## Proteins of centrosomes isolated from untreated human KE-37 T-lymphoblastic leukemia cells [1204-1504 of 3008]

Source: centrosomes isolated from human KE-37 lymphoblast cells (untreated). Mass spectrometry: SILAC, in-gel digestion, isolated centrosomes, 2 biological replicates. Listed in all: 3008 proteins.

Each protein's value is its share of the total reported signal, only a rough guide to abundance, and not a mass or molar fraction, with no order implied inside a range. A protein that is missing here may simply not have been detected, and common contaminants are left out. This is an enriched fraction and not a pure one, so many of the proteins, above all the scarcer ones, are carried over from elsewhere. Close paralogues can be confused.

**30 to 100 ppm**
- ACADM, Medium-chain specific acyl-CoA dehydrogenase, mitochondrial [P11310]; annotated in: mitochondrion
- ACTL6A, Actin-like protein 6A [O96019]; annotated in: nucleus
- ADAR, Double-stranded RNA-specific adenosine deaminase [P55265]; annotated in: cytoplasm and nucleus
- AFG3L2, Mitochondrial inner membrane m-AAA protease component AFG3L2 [Q9Y4W6]; annotated in: mitochondrion
- AIMP1, Aminoacyl tRNA synthase complex-interacting multifunctional protein 1 [Q12904]; annotated in: nucleus and cytoplasm
- AIMP2, Aminoacyl tRNA synthase complex-interacting multifunctional protein 2 [Q13155]; annotated in: cytoplasm and cytosol
- AIP, AH receptor-interacting protein [O00170]; annotated in: cytoplasm
- ARL6IP5, PRA1 family protein 3 [O75915]; annotated in: endoplasmic reticulum and cell membrane
- ATP6V1B2, V-type proton ATPase subunit B, brain isoform [P21281]; annotated in: apical cell membrane and melanosome
- BLVRB, Flavin reductase (NADPH) [P30043]; annotated in: cytoplasm
- BSG, Basigin [P35613]; annotated in: melanosome and cell membrane
- CARMIL2, Capping protein, Arp2/3 and myosin-I linker protein 2 [Q6F5E8]; annotated in: cytoplasm and cytoskeleton
- CCSER2, Serine-rich coiled-coil domain-containing protein 2 [Q9H7U1]; annotated in: cytoplasm and cytoskeleton
- CDK5, Cyclin-dependent kinase 5 [Q00535]; annotated in: cytoplasm and nucleus
- CELF2, CUGBP Elav-like family member 2 [O95319]; annotated in: nucleus and cytoplasm
- CHMP4A, Charged multivesicular body protein 4a [Q9BY43]; annotated in: cytoplasmic vesicle membrane and late endosome membrane
- CLNS1A, Methylosome subunit pICln [P54105]; annotated in: cytoplasm and cytosol
- CLTA, Clathrin light chain A [P09496]; annotated in: cytoplasmic vesicle membrane and membrane
- CORO1C, Coronin-1C [Q9ULV4]; annotated in: cell membrane and cell projection
- CPT1A, Carnitine O-palmitoyltransferase 1, liver isoform [P50416]; annotated in: mitochondrion
- CRLF3, Cytokine receptor-like factor 3 [Q8IUI8]; annotated in: cytoplasm
- CRYZ, Quinone oxidoreductase [Q08257]; annotated in: cytoplasm
- CUL3, Cullin-3 [Q13618]; annotated in: nucleus and Golgi
- DDX21, Nucleolar RNA helicase 2 [Q9NR30]; annotated in: nucleus and nucleolus
- DDX39A, ATP-dependent RNA helicase DDX39A [O00148]; annotated in: nucleus and cytoplasm
- DENND2D, DENN domain-containing protein 2D [Q9H6A0]; annotated in: cytoplasm
- DMD, Dystrophin [P11532]; annotated in: cell membrane and sarcolemma
- EIF5, Eukaryotic translation initiation factor 5 [P55010]; annotated in: cytoplasm
- EIF5B, Eukaryotic translation initiation factor 5B [O60841]; annotated in: cytoplasm
- EXOC4, Exocyst complex component 4 [Q96A65]; annotated in: midbody and midbody ring
- FYB1, FYN-binding protein 1 [O15117]; annotated in: cytoplasm and nucleus
- GEMIN4, Gem-associated protein 4 [P57678]; annotated in: cytoplasm and nucleus
- GLIPR2, Golgi-associated plant pathogenesis-related protein 1 [Q9H4G4]; annotated in: Golgi
- INPPL1, Phosphatidylinositol 3,4,5-trisphosphate 5-phosphatase 2 [O15357]; annotated in: cytoplasm and cytosol
- IST1, IST1 homolog [P53990]; annotated in: cytoplasmic vesicle and cytoplasm
- KHSRP, Far upstream element-binding protein 2 [Q92945]; annotated in: nucleus and cytoplasm
- LRRC58, Leucine-rich repeat-containing protein 58 [Q96CX6]
- METAP1, Methionine aminopeptidase 1 [P53582]; annotated in: cytoplasm
- MRPS22, Small ribosomal subunit protein mS22 [P82650]; annotated in: mitochondrion
- NAA10, N-alpha-acetyltransferase 10 [P41227]; annotated in: cytoplasm and nucleus
- NDUFB9, NADH dehydrogenase [ubiquinone] 1 beta subcomplex subunit 9 [Q9Y6M9]; annotated in: mitochondrion
- NDUFS2, NADH dehydrogenase [ubiquinone] iron-sulfur protein 2, mitochondrial [O75306]; annotated in: mitochondrion
- NEDD4, E3 ubiquitin-protein ligase NEDD4 [P46934]; annotated in: cytoplasm and nucleus
- NEK9, Serine/threonine-protein kinase Nek9 [Q8TD19]; annotated in: cytoplasm and nucleus
- NPTN, Neuroplastin [Q9Y639]; annotated in: cell membrane and postsynaptic density
- NUF2, Kinetochore protein Nuf2 [Q9BZD4]; annotated in: nucleus and chromosome
- NUP43, Nucleoporin Nup43 [Q8NFH3]; annotated in: chromosome and centromere
- OARD1, ADP-ribose glycohydrolase OARD1 [Q9Y530]; annotated in: nucleus and nucleoplasm
- PDS5B, Sister chromatid cohesion protein PDS5 homolog B [Q9NTI5]; annotated in: nucleus
- PIP4K2A, Phosphatidylinositol 5-phosphate 4-kinase type-2 alpha [P48426]; annotated in: cell membrane and nucleus
- PLGRKT, Plasminogen receptor (KT) [Q9HBL7]; annotated in: cell membrane
- PLPBP, Pyridoxal phosphate homeostasis protein [O94903]
- POLR1C, DNA-directed RNA polymerases I and III subunit RPAC1 [O15160]; annotated in: nucleus and nucleolus
- POSTN, Periostin [Q15063]; annotated in: Golgi and secreted
- PPA2, Inorganic pyrophosphatase 2, mitochondrial [Q9H2U2]; annotated in: mitochondrion
- PPIH, Peptidyl-prolyl cis-trans isomerase H [O43447]; annotated in: nucleus and cytoplasm
- PPP1R12A, Protein phosphatase 1 regulatory subunit 12A [O14974]; annotated in: cytoplasm and cytoskeleton
- PQBP1, Polyglutamine-binding protein 1 [O60828]; annotated in: nucleus and cytoplasmic granule
- PRMT5, Protein arginine N-methyltransferase 5 [O14744]; annotated in: cytoplasm and nucleus
- PSMA2, Proteasome subunit alpha type-2 [P25787]; annotated in: cytoplasm and nucleus
- PSMA3, Proteasome subunit alpha type-3 [P25788]; annotated in: cytoplasm and nucleus
- RICTOR, Rapamycin-insensitive companion of mTOR [Q6R327]; annotated in: cell membrane and endoplasmic reticulum
- RO60, RNA-binding protein RO60 [P10155]; annotated in: cytoplasm
- RSRC1, Serine/Arginine-related protein 53 [Q96IZ7]; annotated in: nucleus and cytoplasm
- SARDH, Sarcosine dehydrogenase, mitochondrial [Q9UL12]; annotated in: mitochondrion
- SCCPDH, Saccharopine dehydrogenase-like oxidoreductase [Q8NBX0]
- SEC13, Protein SEC13 homolog [P55735]; annotated in: cytoplasmic vesicle and copii-coated vesicle membrane
- SEPTIN11, Septin-11 [Q9NVA2]; annotated in: cytoplasm and cytoskeleton
- SMYD3, Histone-lysine N-methyltransferase SMYD3 [Q9H7B4]; annotated in: cytoplasm and nucleus
- SPCS3, Signal peptidase complex subunit 3 [P61009]; annotated in: endoplasmic reticulum
- SRPRB, Signal recognition particle receptor subunit beta [Q9Y5M8]; annotated in: endoplasmic reticulum
- STAT1, Signal transducer and activator of transcription 1-alpha/beta [P42224]; annotated in: cytoplasm and nucleus
- TAP2, Antigen peptide transporter 2 [Q03519]; annotated in: endoplasmic reticulum
- TCEA1, Transcription elongation factor A protein 1 [P23193]; annotated in: nucleus
- TIAL1, Nucleolysin TIAR [Q01085]; annotated in: nucleus and cytoplasm
- TMEM33, Transmembrane protein 33 [P57088]; annotated in: endoplasmic reticulum and melanosome
- TOMM34, Mitochondrial import receptor subunit TOM34 [Q15785]; annotated in: cytoplasm and mitochondrion
- TRAP1, Heat shock protein 75 kDa, mitochondrial [Q12931]; annotated in: mitochondrion
- TSN, Translin [Q15631]; annotated in: cytoplasm and nucleus
- TUBA1C, Tubulin alpha-1C chain [Q9BQE3]; annotated in: cytoplasm and cytoskeleton
- UBA6, Ubiquitin-like modifier-activating enzyme 6 [A0AVT1]
- UBE2I, SUMO-conjugating enzyme UBC9 [P63279]; annotated in: nucleus and cytoplasm
- UNC45A, Protein unc-45 homolog A [Q9H3U1]; annotated in: cytoplasm and perinuclear region
- USP47, Ubiquitin carboxyl-terminal hydrolase 47 [Q96K76]; annotated in: cytoplasm
- VPS33B, Vacuolar protein sorting-associated protein 33B [Q9H267]; annotated in: late endosome membrane and lysosome
- VTA1, Vacuolar protein sorting-associated protein VTA1 homolog [Q9NP79]; annotated in: cytoplasm and endosome membrane

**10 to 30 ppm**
- ACIN1, Apoptotic chromatin condensation inducer in the nucleus [Q9UKV3]; annotated in: nucleus and nucleoplasm
- ACOX1, Peroxisomal acyl-coenzyme A oxidase 1 [Q15067]; annotated in: peroxisome
- ACSS1, Acetyl-coenzyme A synthetase 2-like, mitochondrial [Q9NUB1]; annotated in: mitochondrion
- ADRM1, Proteasomal ubiquitin receptor ADRM1 [Q16186]; annotated in: cytoplasm and nucleus
- AIFM1, Apoptosis-inducing factor 1, mitochondrial [O95831]; annotated in: mitochondrion and cytoplasm
- ANKRD44, Serine/threonine-protein phosphatase 6 regulatory ankyrin repeat subunit B [Q8N8A2]
- AP1G1, AP-1 complex subunit gamma-1 [O43747]; annotated in: Golgi and cytoplasmic vesicle
- AP1M1, AP-1 complex subunit mu-1 [Q9BXS5]; annotated in: Golgi and cytoplasmic vesicle
- AP3B1, AP-3 complex subunit beta-1 [O00203]; annotated in: cytoplasmic vesicle and clathrin-coated vesicle membrane
- ARFIP1, Arfaptin-1 [P53367]; annotated in: Golgi
- ARGLU1, Arginine and glutamate-rich protein 1 [Q9NWB6]; annotated in: nucleus and chromosome
- ARL3, ADP-ribosylation factor-like protein 3 [P36405]; annotated in: Golgi and cytoplasm
- ARL8B, ADP-ribosylation factor-like protein 8B [Q9NVJ2]; annotated in: late endosome membrane and lysosome
- ARPC5L, Actin-related protein 2/3 complex subunit 5-like protein [Q9BPX5]; annotated in: cytoplasm and cytoskeleton
- ASNS, Asparagine synthetase [glutamine-hydrolyzing] [P08243]
- ATP6V1H, V-type proton ATPase subunit H [Q9UI12]; annotated in: cytoplasmic vesicle and clathrin-coated vesicle membrane
- BACC1, BPTF-associated chromatin complex component 1 [Q8IXM2]; annotated in: nucleus
- BCCIP, BRCA2 and CDKN1A-interacting protein [Q9P287]; annotated in: nucleus and cytoplasm
- BPGM, Bisphosphoglycerate mutase [P07738]
- BRK1, Protein BRICK1 [Q8WUW1]; annotated in: cytoplasm and cytoskeleton
- BYSL, Bystin [Q13895]; annotated in: cytoplasm and nucleus
- CD2BP2, CD2 antigen cytoplasmic tail-binding protein 2 [O95400]; annotated in: cytoplasm and nucleus
- CD47, Leukocyte surface antigen CD47 [Q08722]; annotated in: cell membrane
- CDK11B, Cyclin-dependent kinase 11B [P21127]; annotated in: cytoplasm and nucleus
- CENPE, Centromere-associated protein E [Q02224]; annotated in: chromosome and centromere
- CENPF, Centromere protein F [P49454]; annotated in: cytoplasm and perinuclear region
- CHMP1B, Charged multivesicular body protein 1b [Q7LBR1]; annotated in: cytoplasm and cytosol
- CLPX, ATP-dependent clpX-like chaperone, mitochondrial [O76031]; annotated in: mitochondrion
- CNDP2, Cytosolic non-specific dipeptidase [Q96KP4]; annotated in: cytoplasm
- CNOT7, CCR4-NOT transcription complex subunit 7 [Q9UIV1]; annotated in: nucleus and cytoplasm
- CNOT9, CCR4-NOT transcription complex subunit 9 [Q92600]; annotated in: nucleus and cytoplasm
- COMMD8, COMM domain-containing protein 8 [Q9NX08]; annotated in: cytoplasm and nucleus
- COPE, Coatomer subunit epsilon [O14579]; annotated in: cytoplasm and Golgi
- COX5A, Cytochrome c oxidase subunit 5A, mitochondrial [P20674]; annotated in: mitochondrion
- CPNE1, Copine-1 [Q99829]; annotated in: nucleus and cytoplasm
- CPT2, Carnitine O-palmitoyltransferase 2, mitochondrial [P23786]; annotated in: mitochondrion
- CYB5R1, NADH-cytochrome b5 reductase 1 [Q9UHQ9]; annotated in: membrane
- CYRIB, CYFIP-related Rac1 interactor B [Q9NUQ9]; annotated in: membrane and mitochondrion
- DBNL, Drebrin-like protein [Q9UJU6]; annotated in: cytoplasm and cytoskeleton
- DCP1A, mRNA-decapping enzyme 1A [Q9NPI6]; annotated in: cytoplasm and p-body
- DCTN5, Dynactin subunit 5 [Q9BTE1]; annotated in: cytoplasm and cytoskeleton
- DDX19A/DDX19B, ATP-dependent RNA helicase DDX19A [Q9NUU7]; annotated in: cytoplasm and nucleus
- DDX20, Probable ATP-dependent RNA helicase DDX20 [Q9UHI6]; annotated in: cytoplasm and nucleus
- DGKA, Diacylglycerol kinase alpha [P23743]; annotated in: cytoplasm and cytosol
- DHX16, Pre-mRNA-splicing factor ATP-dependent RNA helicase DHX16 [O60231]; annotated in: nucleus and nucleoplasm
- DKC1, H/ACA ribonucleoprotein complex subunit DKC1 [O60832]; annotated in: nucleus and nucleolus
- DLD, Dihydrolipoyl dehydrogenase, mitochondrial [P09622]; annotated in: mitochondrion and nucleus
- DLG1/DLG4/DLG2, Disks large homolog 1 [Q12959]; annotated in: cell membrane and basolateral cell membrane
- DOCK9, Dedicator of cytokinesis protein 9 [Q9BZ29]; annotated in: endomembrane system
- DSP, Desmoplakin [P15924]; annotated in: cell junction and desmosome
- DYNC1LI2, Cytoplasmic dynein 1 light intermediate chain 2 [O43237]; annotated in: cytoplasm and cytoskeleton
- DYRK1A, Dual specificity tyrosine-phosphorylation-regulated kinase 1A [Q13627]; annotated in: nucleus
- EEF1B2, Elongation factor 1-beta [P24534]
- EIF3D, Eukaryotic translation initiation factor 3 subunit D [O15371]; annotated in: cytoplasm
- ELP3, Elongator complex protein 3 [Q9H9T3]; annotated in: cytoplasm and nucleus
- EMC2, ER membrane protein complex subunit 2 [Q15006]; annotated in: endoplasmic reticulum
- ETF1, Eukaryotic peptide chain release factor subunit 1 [P62495]; annotated in: cytoplasm
- EXOC3, Exocyst complex component 3 [O60645]; annotated in: cytoplasm and perinuclear region
- EXOC7, Exocyst complex component 7 [Q9UPT5]; annotated in: cytoplasm and cytosol
- EXOSC4, Exosome complex component RRP41 [Q9NPD3]; annotated in: cytoplasm and nucleus
- F13A1, Coagulation factor XIII A chain [P00488]; annotated in: cytoplasm and secreted
- FAF2, FAS-associated factor 2 [Q96CS3]; annotated in: cytoplasm and lipid droplet
- FDFT1, Squalene synthase [P37268]; annotated in: endoplasmic reticulum
- FDPS, Farnesyl pyrophosphate synthase [P14324]; annotated in: cytoplasm
- FLOT1, Flotillin-1 [O75955]; annotated in: cell membrane and endosome
- FLOT2, Flotillin-2 [Q14254]; annotated in: cell membrane and membrane
- GFPT1, Glutamine--fructose-6-phosphate aminotransferase [isomerizing] 1 [Q06210]
- GLRX, Glutaredoxin-1 [P35754]; annotated in: cytoplasm
- GLRX3, Glutaredoxin-3 [O76003]; annotated in: cytoplasm and cytosol
- GLUD1/GLUD2, Glutamate dehydrogenase 1, mitochondrial [P00367]; annotated in: mitochondrion and endoplasmic reticulum
- GRSF1, G-rich sequence factor 1 [Q12849]; annotated in: mitochondrion and cytoplasm
- GTF3C5, General transcription factor 3C polypeptide 5 [Q9Y5Q8]; annotated in: nucleus
- GTPBP1, GTP-binding protein 1 [O00178]; annotated in: cytoplasm
- HAT1, Histone acetyltransferase type B catalytic subunit [O14929]; annotated in: nucleus and mitochondrion
- HELZ, Probable helicase with zinc finger domain [P42694]; annotated in: nucleus
- HGH1, Protein HGH1 homolog [Q9BTY7]
- HSBP1, Heat shock factor-binding protein 1 [O75506]; annotated in: nucleus
- HSD17B12, Very-long-chain 3-oxoacyl-CoA reductase [Q53GQ0]; annotated in: endoplasmic reticulum
- HTATSF1, 17S U2 SnRNP complex component HTATSF1 [O43719]; annotated in: nucleus and chromosome
- IDH3G, Isocitrate dehydrogenase [NAD] subunit gamma, mitochondrial [P51553]; annotated in: mitochondrion
- IGBP1, Immunoglobulin-binding protein 1 [P78318]; annotated in: cytoplasm
- IMPDH1, Inosine-5'-monophosphate dehydrogenase 1 [P20839]; annotated in: cytoplasm and nucleus
- IRAK4, Interleukin-1 receptor-associated kinase 4 [Q9NWZ3]; annotated in: cytoplasm
- ISG15, Ubiquitin-like protein ISG15 [P05161]; annotated in: cytoplasm and secreted
- ITPA, Inosine triphosphate pyrophosphatase [Q9BY32]; annotated in: cytoplasm
- KIAA0753, Protein moonraker [Q2KHM9]; annotated in: cytoplasm and cytoskeleton
- KIF24, Kinesin-like protein KIF24 [Q5T7B8]; annotated in: cytoplasm and cytoskeleton
- LETM1, Mitochondrial proton/calcium exchanger protein [O95202]; annotated in: mitochondrion
- LRCH4, Leucine-rich repeat and calponin homology domain-containing protein 4 [O75427]; annotated in: cell membrane
- LRRC40, Leucine-rich repeat-containing protein 40 [Q9H9A6]
- LRRFIP2, Leucine-rich repeat flightless-interacting protein 2 [Q9Y608]
- LSM3, U6 snRNA-associated Sm-like protein LSm3 [P62310]; annotated in: nucleus
- LSM6, U6 snRNA-associated Sm-like protein LSm6 [P62312]; annotated in: cytoplasm and nucleus
- MACF1, Microtubule-actin cross-linking factor 1, isoforms 1/2/3/4/5 [Q9UPN3]; annotated in: cytoplasm and cytoskeleton
- MAP4K4/MINK1/TNIK, Mitogen-activated protein kinase kinase kinase kinase 4 [O95819]; annotated in: cytoplasm
- MBNL1/MBNL3/MBNL2, Muscleblind-like protein 1 [Q9NR56]; annotated in: nucleus and cytoplasm
- MOB3A, MOB kinase activator 3A [Q96BX8]
- MRPL1, Large ribosomal subunit protein uL1m [Q9BYD6]; annotated in: mitochondrion
- MRPL38, Large ribosomal subunit protein mL38 [Q96DV4]; annotated in: mitochondrion
- MRPL46, Large ribosomal subunit protein mL46 [Q9H2W6]; annotated in: mitochondrion
- MRPS23, Small ribosomal subunit protein mS23 [Q9Y3D9]; annotated in: mitochondrion
- MRPS27, Small ribosomal subunit protein mS27 [Q92552]; annotated in: cytoplasm and mitochondrion
- MRPS31, Small ribosomal subunit protein mS31 [Q92665]; annotated in: mitochondrion
- MRPS33, Small ribosomal subunit protein mS33 [Q9Y291]; annotated in: mitochondrion
- MSH6, DNA mismatch repair protein Msh6 [P52701]; annotated in: nucleus and chromosome
- MTMR1, Phosphatidylinositol-3-phosphate phosphatase MTMR1 [Q13613]; annotated in: cell membrane and cytoplasm
- NANS, N-acetylneuraminate-9-phosphate synthase [Q9NR45]
- NCAPH, Condensin complex subunit 2 [Q15003]; annotated in: nucleus and cytoplasm
- NCBP1, Nuclear cap-binding protein subunit 1 [Q09161]; annotated in: nucleus and cytoplasm
- NDUFA12, NADH dehydrogenase [ubiquinone] 1 alpha subcomplex subunit 12 [Q9UI09]; annotated in: mitochondrion
- NDUFA2, NADH dehydrogenase [ubiquinone] 1 alpha subcomplex subunit 2 [O43678]; annotated in: mitochondrion
- NDUFA9, NADH dehydrogenase [ubiquinone] 1 alpha subcomplex subunit 9, mitochondrial [Q16795]; annotated in: mitochondrion
- NDUFB10, NADH dehydrogenase [ubiquinone] 1 beta subcomplex subunit 10 [O96000]; annotated in: mitochondrion
- NDUFB3, NADH dehydrogenase [ubiquinone] 1 beta subcomplex subunit 3 [O43676]; annotated in: mitochondrion
- NDUFS5, NADH dehydrogenase [ubiquinone] iron-sulfur protein 5 [O43920]; annotated in: mitochondrion
- NDUFS8, NADH dehydrogenase [ubiquinone] iron-sulfur protein 8, mitochondrial [O00217]; annotated in: mitochondrion
- NDUFV1, NADH dehydrogenase [ubiquinone] flavoprotein 1, mitochondrial [P49821]; annotated in: mitochondrion
- NMT1, Glycylpeptide N-tetradecanoyltransferase 1 [P30419]; annotated in: cytoplasm and cytosol
- NOP10, H/ACA ribonucleoprotein complex subunit 3 [Q9NPE3]; annotated in: nucleus and nucleolus
- NOP2, 28S rRNA (cytosine(4447)-C(5))-methyltransferase [P46087]; annotated in: nucleus and nucleolus
- NUDCD1, NudC domain-containing protein 1 [Q96RS6]; annotated in: cytoplasm and nucleus
- NUDT1, Oxidized purine nucleoside triphosphate hydrolase [P36639]; annotated in: cytoplasm and cytosol
- NUP160, Nuclear pore complex protein Nup160 [Q12769]; annotated in: nucleus and nuclear pore complex
- NUP214, Nuclear pore complex protein Nup214 [P35658]; annotated in: nucleus and nuclear pore complex
- NUP98, Nuclear pore complex protein Nup98-Nup96 [P52948]; annotated in: nucleus and nuclear pore complex
- OGFR, Opioid growth factor receptor [Q9NZT2]; annotated in: cytoplasm and nucleus
- PABPN1/BCL2L2, Polyadenylate-binding protein 2 [Q86U42]; annotated in: nucleus and cytoplasm
- PARP1, Poly [ADP-ribose] polymerase 1 [P09874]; annotated in: chromosome and nucleus
- PBK, Lymphokine-activated killer T-cell-originated protein kinase [Q96KB5]
- PDS5A, Sister chromatid cohesion protein PDS5 homolog A [Q29RF7]; annotated in: nucleus
- PEF1, Peflin [Q9UBV8]; annotated in: cytoplasm and endoplasmic reticulum
- PGM1, Phosphoglucomutase-1 [P36871]; annotated in: cytoplasm
- PHF5A, PHD finger-like domain-containing protein 5A [Q7RTV0]; annotated in: nucleus
- PHLDB3, Pleckstrin homology-like domain family B member 3 [Q6NSJ2]
- PIK3R1, Phosphatidylinositol 3-kinase regulatory subunit alpha [P27986]
- PLEKHF1, Pleckstrin homology domain-containing family F member 1 [Q96S99]; annotated in: nucleus and cytoplasm
- POLDIP2, Polymerase delta-interacting protein 2 [Q9Y2S7]; annotated in: mitochondrion and nucleus
- POLR2C, DNA-directed RNA polymerase II subunit RPB3 [P19387]; annotated in: nucleus
- PPIB, Peptidyl-prolyl cis-trans isomerase B [P23284]; annotated in: virion and endoplasmic reticulum
- PPIL1, Peptidyl-prolyl cis-trans isomerase-like 1 [Q9Y3C6]; annotated in: nucleus
- PPP2R5D, Serine/threonine-protein phosphatase 2A 56 kDa regulatory subunit delta isoform [Q14738]; annotated in: cytoplasm and nucleus
- PPP3CA, Protein phosphatase 3 catalytic subunit alpha [Q08209]; annotated in: cytoplasm and cell membrane
- PRKD2, Serine/threonine-protein kinase D2 [Q9BZL6]; annotated in: cytoplasm and cell membrane
- PSMA6, Proteasome subunit alpha type-6 [P60900]; annotated in: cytoplasm and nucleus
- PSMB2, Proteasome subunit beta type-2 [P49721]; annotated in: cytoplasm and nucleus
- PSMB3, Proteasome subunit beta type-3 [P49720]; annotated in: cytoplasm and nucleus
- PSMD9, 26S proteasome non-ATPase regulatory subunit 9 [O00233]
- PSPC1, Paraspeckle component 1 [Q8WXF1]; annotated in: nucleus and nucleolus
- PTPN1, Tyrosine-protein phosphatase non-receptor type 1 [P18031]; annotated in: endoplasmic reticulum
- QKI, KH domain-containing RNA-binding protein QKI [Q96PU8]; annotated in: nucleus and cytoplasm
- RAB32, Ras-related protein Rab-32 [Q13637]; annotated in: mitochondrion and cytoplasmic vesicle
- RAB3D, Ras-related protein Rab-3D [O95716]; annotated in: cell membrane
- RAB43, Ras-related protein Rab-43 [Q86YS6]; annotated in: cytoplasmic vesicle and phagosome
- RAC1, Ras-related C3 botulinum toxin substrate 1 [P63000]; annotated in: cell membrane and melanosome
- RAE1, mRNA export factor RAE1 [P78406]; annotated in: cytoplasm and nucleus
- RAP2C, Ras-related protein Rap-2c [Q9Y3L5]; annotated in: cytoplasm and recycling endosome membrane
- RASSF2, Ras association domain-containing protein 2 [P50749]; annotated in: nucleus and cytoplasm
- RASSF5, Ras association domain-containing protein 5 [Q8WWW0]; annotated in: cytoplasm and cytoskeleton
- RBM25, RNA-binding protein 25 [P49756]; annotated in: nucleus and cytoplasm
- RCL1, RNA 3'-terminal phosphate cyclase-like protein [Q9Y2P8]; annotated in: nucleus and nucleolus
- RDH11, Retinol dehydrogenase 11 [Q8TC12]; annotated in: endoplasmic reticulum
- RFC2, Replication factor C subunit 2 [P35250]; annotated in: nucleus
- RPA2, Replication protein A 32 kDa subunit [P15927]; annotated in: nucleus and pml body
- RPIA, Ribose-5-phosphate isomerase [P49247]
- RPS28, Small ribosomal subunit protein eS28 [P62857]; annotated in: cytoplasm and cytosol
- RRAGC/RRAGD, Ras-related GTP-binding protein C [Q9HB90]; annotated in: cytoplasm and nucleus
- RUNX1, Runt-related transcription factor 1 [Q01196]; annotated in: nucleus
- SAE1, SUMO-activating enzyme subunit 1 [Q9UBE0]; annotated in: nucleus
- SBF1, Myotubularin-related protein 5 [O95248]; annotated in: cytoplasm and perinuclear region
- SCRIB, Protein scribble homolog [Q14160]; annotated in: cell membrane and cell junction
- SEC11C, Signal peptidase complex catalytic subunit SEC11C [Q9BY50]; annotated in: endoplasmic reticulum
- SF3A1, Splicing factor 3A subunit 1 [Q15459]; annotated in: nucleus
- SF3B2, Splicing factor 3B subunit 2 [Q13435]; annotated in: nucleus
- SFI1, Protein SFI1 homolog [A8K8P3]; annotated in: cytoplasm and cytoskeleton
- SHKBP1, SH3KBP1-binding protein 1 [Q8TBC3]; annotated in: lysosome
- SLIRP, SRA stem-loop-interacting RNA-binding protein, mitochondrial [Q9GZT3]; annotated in: mitochondrion and nucleus
- SMAP2, Stromal membrane-associated protein 2 [Q8WU79]; annotated in: cytoplasm
- SMARCE1, SWI/SNF-related matrix-associated actin-dependent regulator of chromatin subfamily E member 1 [Q969G3]; annotated in: nucleus
- SNAP23, Synaptosomal-associated protein 23 [O00161]; annotated in: cell membrane and synapse
- SNX6, Sorting nexin-6 [Q9UNH7]; annotated in: early endosome and early endosome membrane
- SPC25, Kinetochore protein Spc25 [Q9HBM1]; annotated in: nucleus and chromosome
- SRPK1, SRSF protein kinase 1 [Q96SB4]; annotated in: cytoplasm and nucleus
- STK39, STE20/SPS1-related proline-alanine-rich protein kinase [Q9UEW8]; annotated in: cytoplasm and nucleus
- STXBP3, Syntaxin-binding protein 3 [O00186]; annotated in: cytoplasm and cytosol
- SUCLG1, Succinate--CoA ligase [ADP/GDP-forming] subunit alpha, mitochondrial [P53597]; annotated in: mitochondrion
- SUCLG2, Succinate--CoA ligase [GDP-forming] subunit beta, mitochondrial [Q96I99]; annotated in: mitochondrion
- SYNJ2BP, Synaptojanin-2-binding protein [P57105]; annotated in: mitochondrion
- TCERG1, Transcription elongation regulator 1 [O14776]; annotated in: nucleus
- TES, Testin [Q9UGI8]; annotated in: cytoplasm and cell junction
- TMED2, Transmembrane emp24 domain-containing protein 2 [Q15363]; annotated in: cytoplasmic vesicle membrane and cytoplasmic vesicle
- TMED9, Transmembrane emp24 domain-containing protein 9 [Q9BVK6]; annotated in: endoplasmic reticulum and Golgi
- TOP2B, DNA topoisomerase 2-beta [Q02880]; annotated in: nucleus and nucleolus
- TPM4/TPM2, Tropomyosin alpha-4 chain [P67936]; annotated in: cytoplasm and cytoskeleton
- TRABD, TraB domain-containing protein [Q9H4I3]
- TRAPPC1, Trafficking protein particle complex subunit 1 [Q9Y5R8]; annotated in: Golgi and endoplasmic reticulum
- TRAPPC5, Trafficking protein particle complex subunit 5 [Q8IUR0]; annotated in: Golgi and endoplasmic reticulum
- TRIM27, Zinc finger protein RFP [P14373]; annotated in: nucleus and cytoplasm
- TRIP13, Pachytene checkpoint protein 2 homolog [Q15645]
- TRUB1, Pseudouridylate synthase TRUB1 [Q8WWH5]; annotated in: nucleus and cytoplasm
- TSG101, Tumor susceptibility gene 101 protein [Q99816]; annotated in: cytoplasm and early endosome membrane
- TXLNA, Alpha-taxilin [P40222]
- TXNDC17, Thioredoxin domain-containing protein 17 [Q9BRA2]; annotated in: cytoplasm
- UBA2, SUMO-activating enzyme subunit 2 [Q9UBT2]; annotated in: cytoplasm and nucleus
- UBE2L3/UBE2L5, Ubiquitin-conjugating enzyme E2 L3 [P68036]; annotated in: nucleus and cytoplasm
- UBE2O, (E3-independent) E2 ubiquitin-conjugating enzyme [Q9C0C9]; annotated in: cytoplasm and nucleus
- UBLCP1, Ubiquitin-like domain-containing CTD phosphatase 1 [Q8WVY7]; annotated in: nucleus
- UBXN1, UBX domain-containing protein 1 [Q04323]; annotated in: cytoplasm
- UFC1, Ubiquitin-fold modifier-conjugating enzyme 1 [Q9Y3C8]
- UQCRC1, Cytochrome b-c1 complex subunit 1, mitochondrial [P31930]; annotated in: mitochondrion
- USP10, Ubiquitin carboxyl-terminal hydrolase 10 [Q14694]; annotated in: cytoplasm and nucleus
- VASP, Vasodilator-stimulated phosphoprotein [P50552]; annotated in: cytoplasm and cytoskeleton
- VPS26A, Vacuolar protein sorting-associated protein 26A [O75436]; annotated in: cytoplasm and endosome membrane
- VPS26B, Vacuolar protein sorting-associated protein 26B [Q4G0F5]; annotated in: cytoplasm and membrane
- VPS33A, Vacuolar protein sorting-associated protein 33A [Q96AX1]; annotated in: cytoplasmic vesicle and late endosome membrane
- WASHC5, WASH complex subunit 5 [Q12768]; annotated in: cytoplasm and cytosol